## ergic1 (Endoplasmic reticulum-Golgi intermediate compartment protein 1), Danio rerio

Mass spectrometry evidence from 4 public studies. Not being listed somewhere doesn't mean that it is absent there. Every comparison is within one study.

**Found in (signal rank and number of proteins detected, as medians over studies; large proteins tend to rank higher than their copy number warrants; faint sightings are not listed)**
- PAC2 cells [#1100 of 6400 (1 study)]
- liver [#2600 of 5200 (1 study)]
- sperm [#3000 of 4700 (1 study)]
- embryo [#4600 of 7700 (1 study)]